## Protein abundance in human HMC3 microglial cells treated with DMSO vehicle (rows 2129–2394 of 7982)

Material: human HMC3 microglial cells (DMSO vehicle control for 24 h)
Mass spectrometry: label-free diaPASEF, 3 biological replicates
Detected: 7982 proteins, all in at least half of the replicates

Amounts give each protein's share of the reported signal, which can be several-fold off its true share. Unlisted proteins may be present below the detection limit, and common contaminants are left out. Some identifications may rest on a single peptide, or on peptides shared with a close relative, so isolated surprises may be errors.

Gene	Protein name	Abundance (ppm)
TXLNA	Alpha-taxilin	86
CAST	Calpastatin	86
SDCBP	Syntenin-1	86
MAIP1	m-AAA protease-interacting protein 1, mitochondrial	86
SGTA	Small glutamine-rich tetratricopeptide repeat-containing protein alpha	86
ECSIT	Evolutionarily conserved signaling intermediate in Toll pathway, mitochondrial	86
FAM136A	Protein FAM136A	86
SHCBP1	SHC SH2 domain-binding protein 1	86
PEA15	Astrocytic phosphoprotein PEA-15	86
CARHSP1	Calcium-regulated heat-stable protein 1	86
S100A16	Protein S100-A16	86
STX3	Syntaxin-3	86
WDR46	WD repeat-containing protein 46	86
CPD	Carboxypeptidase D	85
APP	Amyloid-beta precursor protein	85
KIF4A	Chromosome-associated kinesin KIF4A	85
PRXL2A	Peroxiredoxin-like 2A	85
FTH1	Ferritin heavy chain	85
PHKA2	Phosphorylase b kinase regulatory subunit alpha, liver isoform	85
ALDH6A1	Methylmalonate-semialdehyde/malonate-semialdehyde dehydrogenase [acylating], mitochondrial	85
PSMA4	Proteasome subunit alpha type-4	85
MAFF	Transcription factor MafF	85
KIAA2013	Uncharacterized protein KIAA2013	85
DHRS4	Dehydrogenase/reductase SDR family member 4	85
FNDC3B	Fibronectin type III domain-containing protein 3B	85
OS9	Protein OS-9	85
NARS1	Asparagine--tRNA ligase, cytoplasmic	85
DPF2	Zinc finger protein ubi-d4	85
HSPH1	Heat shock protein 105 kDa	85
PFKL	ATP-dependent 6-phosphofructokinase, liver type	85
MRPL37	Large ribosomal subunit protein mL37	85
WDR33	pre-mRNA 3' end processing protein WDR33	85
LLGL1	Lethal(2) giant larvae protein homolog 1	85
PRRC2C	Protein PRRC2C	85
DNAJB6	DnaJ homolog subfamily B member 6	84
PACSIN2	Protein kinase C and casein kinase substrate in neurons protein 2	84
PSMD7	26S proteasome non-ATPase regulatory subunit 7	84
ATAD1	Outer mitochondrial transmembrane helix translocase	84
EXOSC1	Exosome complex component CSL4	84
PPIL4	Peptidyl-prolyl cis-trans isomerase-like 4	84
PTK2	Focal adhesion kinase 1	84
CHID1	Chitinase domain-containing protein 1	83
CTSZ	Cathepsin Z	83
KAT7	Histone acetyltransferase KAT7	83
CCDC134	Coiled-coil domain-containing protein 134	83
GLRX3	Glutaredoxin-3	83
TFB2M	Dimethyladenosine transferase 2, mitochondrial	83
MYH11	Myosin-11	83
SNTB2	Beta-2-syntrophin	83
CHCHD2	Coiled-coil-helix-coiled-coil-helix domain-containing protein 2	83
INF2	Inverted formin-2	83
RRM1	Ribonucleoside-diphosphate reductase large subunit	83
ARL3	ADP-ribosylation factor-like protein 3	83
CEP55	Centrosomal protein of 55 kDa	83
PPFIA3	Liprin-alpha-3	83
RBFOX2	RNA binding protein fox-1 homolog 2	83
ITGB7	Integrin beta-7	83
SCAF11	Protein SCAF11	83
SEZ6L2	Seizure 6-like protein 2	83
ACTN2	Alpha-actinin-2	83
MTA1	Metastasis-associated protein MTA1	83
COPS4	COP9 signalosome complex subunit 4	83
CTBP2	C-terminal-binding protein 2	83
CCBE1	Collagen and calcium-binding EGF domain-containing protein 1	82
SEC24B	Protein transport protein Sec24B	82
FOXP1	Forkhead box protein P1	82
DBT	Lipoamide acyltransferase component of branched-chain alpha-keto acid dehydrogenase complex, mitochondrial	82
SLC2A3	Solute carrier family 2, facilitated glucose transporter member 3	82
PTGFRN	Prostaglandin F2 receptor negative regulator	82
KDM6A	Lysine-specific demethylase 6A	82
SNAPIN	SNARE-associated protein Snapin	82
SLC12A4	Solute carrier family 12 member 4	82
DLG4/DLG1	Disks large homolog 4	82
EPN1	Epsin-1	82
PSMD8	26S proteasome non-ATPase regulatory subunit 8	82
GTF2H2C	General transcription factor IIH subunit 2-like protein	82
UBTD1	Ubiquitin domain-containing protein 1	82
KPNA1	Importin subunit alpha-5	82
SIK2	Serine/threonine-protein kinase SIK2	82
FUT11	GDP-fucose protein O-fucosyltransferase 4	82
UBE2G2	Ubiquitin-conjugating enzyme E2 G2	82
PIN1	Peptidyl-prolyl cis-trans isomerase NIMA-interacting 1	82
SPTY2D1	Protein SPT2 homolog	81
CPA4	Carboxypeptidase A4	81
JAK1	Tyrosine-protein kinase JAK1	81
DHODH	Dihydroorotate dehydrogenase (quinone), mitochondrial	81
MRPL48	Large ribosomal subunit protein mL48	81
VTI1A	Vesicle transport through interaction with t-SNAREs homolog 1A	81
SCYL1	N-terminal kinase-like protein	81
CPSF3	Cleavage and polyadenylation specificity factor subunit 3	81
CETN2	Centrin-2	81
POLR2H	DNA-directed RNA polymerases I, II, and III subunit RPABC3	81
CHAF1B	Chromatin assembly factor 1 subunit B	81
NOL7	U3 small nucleolar RNA-associated protein NOL7	81
DIDO1	Death-inducer obliterator 1	81
ZMYM3	Zinc finger MYM-type protein 3	81
CDK12	Cyclin-dependent kinase 12	81
DCTPP1	dCTP pyrophosphatase 1	81
HARS1/HARS2	Histidine--tRNA ligase, cytoplasmic	81
CAPNS1	Calpain small subunit 1	81
MIA2	Melanoma inhibitory activity protein 2	81
RBPMS2/RBPMS	RNA-binding protein with multiple splicing 2	81
POLR1G	DNA-directed RNA polymerase I subunit RPA34	81
UTP3	Something about silencing protein 10	81
H2AC11/H2AC7/H2AC18/…	Histone H2A type 1	81
ANKLE2	Ankyrin repeat and LEM domain-containing protein 2	80
MYLK	Myosin light chain kinase, smooth muscle	80
WDR5	WD repeat-containing protein 5	80
IGFBP7	Insulin-like growth factor-binding protein 7	80
SH3GLB1	Endophilin-B1	80
TES	Testin	80
PUM3	Pumilio homolog 3	80
RPF2	Ribosome production factor 2 homolog	80
HDHD5	Haloacid dehalogenase-like hydrolase domain-containing 5	80
ABHD10	Palmitoyl-protein thioesterase ABHD10, mitochondrial	80
HAT1	Histone acetyltransferase type B catalytic subunit	80
CEP85	Centrosomal protein of 85 kDa	80
GNG10	Guanine nucleotide-binding protein G(I)/G(S)/G(O) subunit gamma-10	80
FDPS	Farnesyl pyrophosphate synthase	80
FIS1	Mitochondrial fission 1 protein	80
HMGN4	High mobility group nucleosome-binding domain-containing protein 4	80
GRHPR	Glyoxylate reductase/hydroxypyruvate reductase	80
GABARAPL2	Gamma-aminobutyric acid receptor-associated protein-like 2	80
BCCIP	BRCA2 and CDKN1A-interacting protein	80
CYP51A1	Lanosterol 14-alpha demethylase	80
ERLEC1	Endoplasmic reticulum lectin 1	80
MET	Hepatocyte growth factor receptor	79
RBM15	RNA-binding protein 15	79
DAP	Death-associated protein 1	79
GLYR1	Cytokine-like nuclear factor N-PAC	79
SART3	Spliceosome associated factor 3, U4/U6 recycling protein	79
BUD31	Protein BUD31 homolog	79
TOM1	Target of Myb1 membrane trafficking protein	79
UBE2M	NEDD8-conjugating enzyme Ubc12	79
INTS1	Integrator complex subunit 1	79
IPO4	Importin-4	79
PYCR2	Pyrroline-5-carboxylate reductase 2	79
TMBIM6	Bax inhibitor 1	79
DNM1L	Dynamin-1-like protein	79
SEC22A	Vesicle-trafficking protein SEC22a	79
POLR2B	DNA-directed RNA polymerase II subunit RPB2	79
GSS	Glutathione synthetase	79
CHMP5	Charged multivesicular body protein 5	79
BOLA2	BolA-like protein 2	79
ITGA6	Integrin alpha-6	79
KDM2A	Lysine-specific demethylase 2A	78
MRPL44	Large ribosomal subunit protein mL44	78
NDUFAF4	NADH dehydrogenase [ubiquinone] 1 alpha subcomplex assembly factor 4	78
AIF1L	Allograft inflammatory factor 1-like	78
PDS5A	Sister chromatid cohesion protein PDS5 homolog A	78
HRAS	GTPase HRas	78
LSS	Lanosterol synthase	78
CENPF	Centromere protein F	78
SMARCB1	SWI/SNF-related matrix-associated actin-dependent regulator of chromatin subfamily B member 1	78
YARS2	Tyrosine--tRNA ligase, mitochondrial	78
SYNE1	Nesprin-1	78
PPP3CA	Protein phosphatase 3 catalytic subunit alpha	78
PTMS	Parathymosin	78
METAP2	Methionine aminopeptidase 2	78
SP3	Transcription factor Sp3	78
PSMA2	Proteasome subunit alpha type-2	78
ORMDL2/ORMDL1	ORM1-like protein 2	78
MRPS17	Small ribosomal subunit protein uS17m	78
ABCD3	ATP-binding cassette sub-family D member 3	78
ADAM10	Disintegrin and metalloproteinase domain-containing protein 10	78
LRRFIP1	Leucine-rich repeat flightless-interacting protein 1	77
GCSH	Glycine cleavage system H protein, mitochondrial	77
RBM27	RNA-binding protein 27	77
CUX1	Homeobox protein cut-like 1	77
PPP1CB	Serine/threonine-protein phosphatase PP1-beta catalytic subunit	77
OSGEPL1	tRNA N6-adenosine threonylcarbamoyltransferase, mitochondrial	77
GTF2F2	General transcription factor IIF subunit 2	77
CCDC6	Coiled-coil domain-containing protein 6	77
ARPC5	Actin-related protein 2/3 complex subunit 5	77
SUGP2	SURP and G-patch domain-containing protein 2	77
LIG3	DNA ligase 3	77
SGSH	N-sulphoglucosamine sulphohydrolase	77
ATXN2	Ataxin-2	77
ATP6V0C	V-type proton ATPase 16 kDa proteolipid subunit c	77
DCAF13	DDB1- and CUL4-associated factor 13	77
ADI1	Acireductone dioxygenase	77
RBM12B	RNA-binding protein 12B	77
RPF1	Ribosome production factor 1	77
COA7	Cytochrome c oxidase assembly factor 7	77
ANLN	Anillin	77
PLCG1	1-phosphatidylinositol 4,5-bisphosphate phosphodiesterase gamma-1	76
NPC1	NPC intracellular cholesterol transporter 1	76
NDRG3	Protein NDRG3	76
DMAC2	Distal membrane-arm assembly complex protein 2	76
GOT1	Aspartate aminotransferase, cytoplasmic	76
DIAPH1	Protein diaphanous homolog 1	76
NFYB	Nuclear transcription factor Y subunit beta	76
MTNAP1	Mitochondrial nucleoid-associated protein 1	76
TXNL1	Thioredoxin-like protein 1	76
COPS7B	COP9 signalosome complex subunit 7b	76
AGK	Acylglycerol kinase, mitochondrial	76
MAN2B1	Lysosomal alpha-mannosidase	76
PNP	Purine nucleoside phosphorylase	76
CSK	Tyrosine-protein kinase CSK	76
RAD50	DNA repair protein RAD50	76
UBE4A	Ubiquitin conjugation factor E4 A	76
POLR1C	DNA-directed RNA polymerases I and III subunit RPAC1	76
NR2F2	COUP transcription factor 2	76
ZNF148	Zinc finger protein 148	76
HELLS	Lymphoid-specific helicase	76
RBM12	RNA-binding protein 12	75
AKR7A2	Aflatoxin B1 aldehyde reductase member 2	75
TXNDC15	Thioredoxin domain-containing protein 15	75
CBFB	Core-binding factor subunit beta	75
PDXDC1	Pyridoxal-dependent decarboxylase domain-containing protein 1	75
NIT2	Omega-amidase NIT2	75
FAM83D	Protein FAM83D	75
TGFB1I1	Transforming growth factor beta-1-induced transcript 1 protein	75
SVIP	Small VCP/p97-interacting protein	75
NDFIP1	NEDD4 family-interacting protein 1	75
DNAJC3	DnaJ homolog subfamily C member 3	75
ALDH4A1	Delta-1-pyrroline-5-carboxylate dehydrogenase, mitochondrial	75
PFDN2	Prefoldin subunit 2	75
NDUFS2	NADH dehydrogenase [ubiquinone] iron-sulfur protein 2, mitochondrial	75
AIDA	Axin interactor, dorsalization-associated protein	75
SEC61G	Protein transport protein Sec61 subunit gamma	75
TFG	Protein TFG	75
CNPY4	Protein canopy homolog 4	75
AGPS	Alkyldihydroxyacetonephosphate synthase, peroxisomal	75
FASTKD2	FAST kinase domain-containing protein 2, mitochondrial	75
COX6A1	Cytochrome c oxidase subunit 6A1, mitochondrial	75
AKAP8	A-kinase anchor protein 8	75
CLCC1	Chloride channel CLIC-like protein 1	75
HSP90AA2P	Heat shock protein HSP 90-alpha A2	74
DYNC1I2	Cytoplasmic dynein 1 intermediate chain 2	74
KIF23	Kinesin-like protein KIF23	74
KIF5B	Kinesin-1 heavy chain	74
RABL3	Rab-like protein 3	74
CLGN/CANX	Calmegin	74
GTF3C2	General transcription factor 3C polypeptide 2	74
RNF185	E3 ubiquitin-protein ligase RNF185	74
EIF2B2	Translation initiation factor eIF2B subunit beta	74
ADAM17	Disintegrin and metalloproteinase domain-containing protein 17	74
DDX28	Probable ATP-dependent RNA helicase DDX28	74
C5orf24	UPF0461 protein C5orf24	74
SEC23IP	SEC23-interacting protein	74
PDIA5	Protein disulfide-isomerase A5	74
PPP1R9B/PPP1R9A	Neurabin-2	74
PDXK	Pyridoxal kinase	74
ATP2C1	Calcium-transporting ATPase type 2C member 1	74
SCARB2	Lysosome membrane protein 2	74
SMIM20	Small integral membrane protein 20	74
SREK1	Splicing regulatory glutamine/lysine-rich protein 1	74
MICOS10	MICOS complex subunit MIC10	74
DNAJC10	DnaJ homolog subfamily C member 10	74
NRM	Nurim	74
STT3B	Dolichyl-diphosphooligosaccharide--protein glycosyltransferase subunit STT3B	74
MELTF	Melanotransferrin	74
UPF1	Regulator of nonsense transcripts 1	74
NCOR2	Nuclear receptor corepressor 2	73
ATOX1	Copper transport protein ATOX1	73
ATP6V1B2	V-type proton ATPase subunit B, brain isoform	73
PWP2	Periodic tryptophan protein 2 homolog	73
PI4K2A	Phosphatidylinositol 4-kinase type 2-alpha	73
ANKFY1	Rabankyrin-5	73
QPCTL	Glutaminyl-peptide cyclotransferase-like protein	73
PSEN1	Presenilin-1	73
GOSR1	Golgi SNAP receptor complex member 1	73
PAK1/PAK2	Serine/threonine-protein kinase PAK 1	73
DBNL	Drebrin-like protein	73
PSMD12	26S proteasome non-ATPase regulatory subunit 12	73